Proteins co-purifying with V5-tagged free fatty acid receptor 2 from interferon-treated human A549 cells

Free fatty acid receptor 2 (FFAR2, also called GPR43) is a G protein-coupled receptor that senses short-chain fatty acids. Here it was expressed with a V5 tag from a doxycycline-inducible vector in human A549 cells. After interferon-alpha treatment (500 U/ml, 16 h), the receptor was pulled down with anti-V5 beads, and co-purifying proteins are compared with a V5-EGFP control pull-down.

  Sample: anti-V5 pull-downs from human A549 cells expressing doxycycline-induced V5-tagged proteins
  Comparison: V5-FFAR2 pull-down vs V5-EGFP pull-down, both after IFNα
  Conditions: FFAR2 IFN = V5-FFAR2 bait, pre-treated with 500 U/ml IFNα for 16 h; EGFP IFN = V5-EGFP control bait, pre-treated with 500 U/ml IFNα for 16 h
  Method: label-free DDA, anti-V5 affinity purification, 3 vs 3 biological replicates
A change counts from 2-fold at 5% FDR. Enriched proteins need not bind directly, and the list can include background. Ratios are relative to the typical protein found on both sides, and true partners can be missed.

Of 269 proteins compared, 83 were enriched.

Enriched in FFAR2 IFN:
  ATP5F1B [P06576]	290×, 3/3 agree, q=0.0003
  XPO1 [O14980]	140×, 3/3 agree, q=0.005
  CSE1L [P55060]	110×, 3/3 agree, q=0.005
  TUBB3 [Q13509]	25×, 3/3 agree, q=0.02
  KPNB1 [Q14974]	23×, 3/3 agree, q=0.01
  DNAJA1 [P31689]	20×, 3/3 agree, q=0.01
  SLC3A2 [P08195]	18×, 3/3 agree, q=0.01
  SLC25A5 [P05141]	12×, 3/3 agree, q=0.01
  PFKP [Q01813]	12×, 3/3 agree, q=0.02
  TUBB [P07437]	12×, 3/3 agree, q=0.01
  TUBB4B [P68371]	7.1×, 3/3 agree, q=0.01

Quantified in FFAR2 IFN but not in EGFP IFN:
  FFAR2 [O15552]	3/3 replicates
  SLC25A3 [Q00325]	3/3 replicates
  RPN1 [P04843]	3/3 replicates
  CANX [P27824]	3/3 replicates
  SURF4 [O15260]	3/3 replicates
  TM9SF3 [Q9HD45]	3/3 replicates
  ATP5PO [P48047]	3/3 replicates
  FADS2 [O95864]	3/3 replicates
  SLC39A14 [Q15043]	3/3 replicates
  ALDH3A2 [P51648]	3/3 replicates
  TECR [Q9NZ01]	3/3 replicates
  IPO7 [O95373]	3/3 replicates
  TIMM50 [Q3ZCQ8]	3/3 replicates
  VDAC2 [P45880]	3/3 replicates
  ATP5PB [P24539]	3/3 replicates
  FAU [P62861]	3/3 replicates
  CERS2 [Q96G23]	3/3 replicates
  OXA1L [Q15070]	3/3 replicates
  RPN2 [P04844]	3/3 replicates
  SLC7A5 [Q01650]	3/3 replicates
  PLSCR1 [O15162]	3/3 replicates
  SLC25A6 [P12236]	3/3 replicates
  ATP5F1D [P30049]	3/3 replicates
  ABCC1 [P33527]	3/3 replicates
  ATP1A1 [P05023]	3/3 replicates
  SEC61A1 [P61619]	3/3 replicates
  DNAJA2 [O60884]	3/3 replicates
  ALDH3A1 [P30838]	3/3 replicates
  ELOVL1 [Q9BW60]	3/3 replicates
  TUBA4A [P68366]	3/3 replicates
  ATP5PD [O75947]	3/3 replicates
  VMP1 [Q96GC9]	3/3 replicates
  C1QBP [Q07021]	3/3 replicates
  CLPTM1 [O96005]	3/3 replicates
  TNPO1 [Q92973]	3/3 replicates
  PHB1 [P35232]	3/3 replicates
  CHP1 [Q99653]	3/3 replicates
  IPO9 [Q96P70]	3/3 replicates
  IFITM3 [Q01628]	3/3 replicates
  HADHB [P55084]	3/3 replicates
  SAAL1 [Q96ER3]	3/3 replicates
  HSD17B12 [Q53GQ0]	3/3 replicates
  TNPO3 [Q9Y5L0]	3/3 replicates
  ALDH1B1 [P30837]	3/3 replicates
  DDOST [P39656]	3/3 replicates
  HAX1 [O00165]	3/3 replicates
  TAP2 [Q03519]	3/3 replicates
  TMEM165 [Q9HC07]	3/3 replicates
  FAF2 [Q96CS3]	3/3 replicates
  RNF213 [Q63HN8]	3/3 replicates
  STT3A [P46977]	3/3 replicates
  ACE2 [Q9BYF1]	3/3 replicates
  MARS1 [P56192]	3/3 replicates
  SLC27A2 [O14975]	3/3 replicates
  TUBB4A [P04350]	3/3 replicates
  PDXDC1 [Q6P996]	3/3 replicates
  HSD17B11 [Q8NBQ5]	3/3 replicates
  LPGAT1 [Q92604]	3/3 replicates
  PDIA3 [P30101]	3/3 replicates
  PON2 [Q15165]	3/3 replicates
  EMD [P50402]	3/3 replicates
  GBF1 [Q92538]	3/3 replicates
  TTI1 [O43156]	3/3 replicates
  TMEM43 [Q9BTV4]	3/3 replicates
  PRKDC [P78527]	3/3 replicates
  COQ8B [Q96D53]	3/3 replicates
  MSH2 [P43246]	3/3 replicates
  DERL1 [Q9BUN8]	3/3 replicates
  XPO6 [Q96QU8]	3/3 replicates
  CLPTM1L [Q96KA5]	3/3 replicates
  IPO8 [O15397]	3/3 replicates
  RCN2 [Q14257]	3/3 replicates

Many co-purifying proteins are abundant membrane proteins of the endoplasmic reticulum and mitochondria, such as calnexin, oligosaccharyltransferase subunits, ATP synthase and ADP/ATP translocase. Nuclear transport receptors (exportins and importins) and tubulins are also enriched. An overexpressed multi-pass membrane protein often carries such proteins along during detergent lysis, so most of these are likely biosynthetic or nonspecific associations, not signalling partners.